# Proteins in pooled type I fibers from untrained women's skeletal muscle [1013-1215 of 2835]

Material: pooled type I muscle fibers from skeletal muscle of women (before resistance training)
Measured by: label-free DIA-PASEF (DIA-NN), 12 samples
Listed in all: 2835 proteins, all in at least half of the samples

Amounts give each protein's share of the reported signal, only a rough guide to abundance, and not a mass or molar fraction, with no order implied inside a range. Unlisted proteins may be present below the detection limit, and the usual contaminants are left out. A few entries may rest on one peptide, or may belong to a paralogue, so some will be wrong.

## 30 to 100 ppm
Acyl-coenzyme A thioesterase 13 (ACOT13); Acyl-coenzyme A thioesterase 9, mitochondrial (ACOT9); Alpha-actinin-4 (ACTN4); Delta-aminolevulinic acid dehydratase (ALAD); Fructose-bisphosphate aldolase C (ALDOC); Ankyrin-1 (ANK1); Ankyrin-3 (ANK3); Annexin A1 (ANXA1); Serum amyloid P-component (APCS); Apolipoprotein D (APOD); MICOS complex subunit MIC27 (APOOL); DCC-interacting protein 13-alpha (APPL1); Adenine phosphoribosyltransferase (APRT); Aquaporin-1 (AQP1); ADP-ribosylation factor-like protein 3 (ARL3); Damage-control phosphatase ARMT1 (ARMT1); Actin-related protein 2/3 complex subunit 4 (ARPC4); Outer mitochondrial transmembrane helix translocase (ATAD1); V-type proton ATPase catalytic subunit A (ATP6V1A); Biglycan (BGN); Biliverdin reductase A (BLVRA); Caldesmon (CALD1); Calpain small subunit 1 (CAPNS1).
F-actin-capping protein subunit alpha-1 (CAPZA1); Calpastatin (CAST); Cerebral dopamine neurotrophic factor (CDNF); Complement factor H (CFH); Clusterin (CLU); UMP-CMP kinase (CMPK1); Cytosolic non-specific dipeptidase (CNDP2); Cytochrome c oxidase assembly factor 1 homolog (COA1); Bifunctional coenzyme A synthase (COASY); COP9 signalosome complex subunit 6 (COPS6); Serine/threonine-protein phosphatase CPPED1 (CPPED1); Crk-like protein (CRKL); Ketimine reductase mu-crystallin (CRYM); Cold shock domain-containing protein E1 (CSDE1); Cysteine and glycine-rich protein 1 (CSRP1); Aspartate--tRNA ligase, mitochondrial (DARS2); Decorin (DCN); L-xylulose reductase (DCXR); Probable ATP-dependent RNA helicase DDX17 (DDX17); Probable ATP-dependent RNA helicase DDX23 (DDX23); 2-oxoadipate dehydrogenase complex component E1 (DHTKD1); ATP-dependent RNA helicase A (DHX9); DnaJ homolog subfamily C member 21 (DNAJC21).
Dynamin-2 (DNM2); 5-hydroxymethyl-dUMP N-hydrolase (DNPH1); Eukaryotic translation initiation factor 3 subunit A (EIF3A); Eukaryotic translation initiation factor 3 subunit M (EIF3M); Eukaryotic initiation factor 4A-I (EIF4A1); Eukaryotic translation initiation factor 4 gamma 1 (EIF4G1); Eukaryotic translation initiation factor 4H (EIF4H); Elongin-B (ELOB); Endonuclease G, mitochondrial (ENDOG); Alpha-endosulfine (ENSA); Mammalian ependymin-related protein 1 (EPDR1); Serine/threonine-protein kinase/endoribonuclease IRE1 (ERN1); Endoplasmic reticulum resident protein 29 (ERP29); Extended synaptotagmin-1 (ESYT1); Persulfide dioxygenase ETHE1, mitochondrial (ETHE1); EVI5-like protein (EVI5L); Prothrombin (F2); Oxaloacetate tautomerase FAHD1, mitochondrial (FAHD1); FH1/FH2 domain-containing protein 1 (FHOD1); Peptidyl-prolyl cis-trans isomerase FKBP2 (FKBP2); Protein flightless-1 homolog (FLII); Fibronectin type III and SPRY domain-containing protein 2 (FSD2); Ras GTPase-activating protein-binding protein 1 (G3BP1).
Ras GTPase-activating protein-binding protein 2 (G3BP2); Glutamate--cysteine ligase regulatory subunit (GCLM); Elongation factor G, mitochondrial (GFM1); Glyoxalase domain-containing protein 4 (GLOD4); Glutamate dehydrogenase 1, mitochondrial (GLUD1); Guanine nucleotide-binding protein G(s) subunit alpha isoforms short (GNAS); Golgi reassembly-stacking protein 2 (GORASP2); Histone H1.2 (H1-2); Very-long-chain (3R)-3-hydroxyacyl-CoA dehydratase 1 (HACD1); Beta-hexosaminidase subunit beta (HEXB); Adenosine 5'-monophosphoramidase HINT2 (HINT2); HLA class I histocompatibility antigen, B alpha chain (HLA-B); HLA class II histocompatibility antigen, DR alpha chain (HLA-DRA); HLA class II histocompatibility antigen, DRB1 beta chain (HLA-DRB1); Biotin--protein ligase (HLCS); Heterogeneous nuclear ribonucleoprotein D0 (HNRNPD); Heterogeneous nuclear ribonucleoprotein U (HNRNPU); Histidine-rich glycoprotein (HRG); 3-hydroxyacyl-CoA dehydrogenase type-2 (HSD17B10); Heat shock 70 kDa protein 4 (HSPA4); Putative hydroxypyruvate isomerase (HYI); Isoamyl acetate-hydrolyzing esterase 1 homolog (IAH1); Immunoglobulin kappa variable 3-20 (IGKV3-20).
Iron-sulfur cluster assembly 2 homolog, mitochondrial (ISCA2); Inter-alpha-trypsin inhibitor heavy chain H4 (ITIH4); Isovaleryl-CoA dehydrogenase, mitochondrial (IVD); BTB/POZ domain-containing protein KCTD12 (KCTD12); Protein KTI12 homolog (KTI12); Kynurenine--oxoglutarate transaminase 1 (KYAT1); Lysosome-associated membrane glycoprotein 2 (LAMP2); Acyl-protein thioesterase 2 (LYPLA2); Dual specificity mitogen-activated protein kinase kinase 1 (MAP2K1); Mitogen-activated protein kinase 12 (MAPK12); Muscleblind-like protein 1 (MBNL1); Calcium uniporter protein, mitochondrial (MCU); Microfibril-associated glycoprotein 4 (MFAP4); Muscular LMNA-interacting protein (MLIP); Methylmalonyl-CoA mutase, mitochondrial (MMUT); Mitochondrial amidoxime reducing component 2 (MTARC2); Myosin light chain 4 (MYL4); Myosin regulatory light polypeptide 9 (MYL9); Unconventional myosin-Ic (MYO1C); N-acetyl-D-glucosamine kinase (NAGK); Nicotinamide phosphoribosyltransferase (NAMPT); ATP-dependent (S)-NAD(P)H-hydrate dehydratase (NAXD); NADH dehydrogenase [ubiquinone] 1 alpha subcomplex subunit 3 (NDUFA3).
NADH dehydrogenase [ubiquinone] 1 beta subcomplex subunit 5, mitochondrial (NDUFB5); Deaminated glutathione amidase (NIT1); Omega-amidase NIT2 (NIT2); Vesicle-fusing ATPase (NSF); Nucleoredoxin (NXN); 5-oxoprolinase (OPLAH); Platelet-activating factor acetylhydrolase IB subunit alpha1 (PAFAH1B3); Poly(rC)-binding protein 2 (PCBP2); Programmed cell death protein 5 (PDCD5); Protein disulfide-isomerase A6 (PDIA6); [Pyruvate dehydrogenase [acetyl-transferring]]-phosphatase 1, mitochondrial (PDP1); 6-phosphogluconate dehydrogenase, decarboxylating (PGD); 6-phosphogluconolactonase (PGLS); Phosphoacetylglucosamine mutase (PGM3); Phosphorylase b kinase regulatory subunit beta (PHKB); Plasminogen receptor (KT) (PLGRKT); Phospholamban (PLN); Pyridoxal phosphate homeostasis protein (PLPBP); POTE ankyrin domain family member J (POTEJ); Protein phosphatase 1A (PPM1A); Protein phosphatase methylesterase 1 (PPME1); Protein phosphatase 1 regulatory subunit 3A (PPP1R3A); Peroxiredoxin-4 (PRDX4).
Pre-mRNA-processing factor 6 (PRPF6); Ribose-phosphate pyrophosphokinase 1 (PRPS1); Proteasome subunit alpha type-2 (PSMA2); Proteasome subunit beta type-3 (PSMB3); 26S proteasome regulatory subunit 7 (PSMC2); 26S proteasome regulatory subunit 10B (PSMC6); 26S proteasome non-ATPase regulatory subunit 14 (PSMD14); 26S proteasome non-ATPase regulatory subunit 5 (PSMD5); 26S proteasome non-ATPase regulatory subunit 6 (PSMD6); 26S proteasome non-ATPase regulatory subunit 7 (PSMD7); Small ribosomal subunit protein mS39 (PTCD3); Ras-related protein Rab-14 (RAB14); Ras-related protein Rab-5B (RAB5B); Ras-related protein Rap-1A (RAP1A); Arginine--tRNA ligase, cytoplasmic (RARS1); RNA-binding protein 3 (RBM3); Radixin (RDX); Receptor expression-enhancing protein 5 (REEP5); Replication factor C subunit 4 (RFC4); Regulator of microtubule dynamics protein 1 (RMDN1); Aminopeptidase B (RNPEP); Large ribosomal subunit protein uL1 (RPL10A); Large ribosomal subunit protein eL21 (RPL21).
Large ribosomal subunit protein eL24 (RPL24); Large ribosomal subunit protein eL27 (RPL27); Large ribosomal subunit protein uL18 (RPL5); Small ribosomal subunit protein eS10 (RPS10); Small ribosomal subunit protein uS8 (RPS15A); Small ribosomal subunit protein uS9 (RPS16); Small ribosomal subunit protein uS10 (RPS20); Small ribosomal subunit protein eS1 (RPS3A); Ras-related protein R-Ras2 (RRAS2); RNA transcription, translation and transport factor protein (RTRAF); Protein S100-A4 (S100A4); Sec1 family domain-containing protein 1 (SCFD1); Sterol carrier protein 2 (SCP2); Succinate dehydrogenase cytochrome b560 subunit, mitochondrial (SDHC); Protein transport protein Sec31A (SEC31A); Plasma protease C1 inhibitor (SERPING1); S-phase kinase-associated protein 1 (SKP1); N-lysine methyltransferase SMYD2 (SMYD2); Beta-1-syntrophin (SNTB1); Signal peptide peptidase-like 2A (SPPL2A); Spectrin alpha chain, erythrocytic 1 (SPTA1); Sorcin (SRI); Stomatin (STOM).
SURP and G-patch domain-containing protein 2 (SUGP2); Synaptojanin-2-binding protein (SYNJ2BP); Transgelin (TAGLN); Talin-1 (TLN1); Voltage-gated monoatomic cation channel TMEM109 (TMEM109); Trimethyllysine dioxygenase, mitochondrial (TMLHE); Tropomodulin-1 (TMOD1); Tumor protein D54 (TPD52L2); Thioredoxin reductase 1, cytoplasmic (TXNRD1); Ubiquitin-associated domain-containing protein 1 (UBAC1); Ubiquitin-conjugating enzyme E2 D3 (UBE2D3); NEDD8-conjugating enzyme Ubc12 (UBE2M); UDP-glucose:glycoprotein glucosyltransferase 1 (UGGT1); General vesicular transport factor p115 (USO1); Intermembrane lipid transfer protein VPS13C (VPS13C); Vacuolar protein-sorting-associated protein 25 (VPS25); Vacuolar protein sorting-associated protein 4A (VPS4A); Exportin-4 (XPO4); Tyrosine--tRNA ligase, cytoplasmic (YARS1).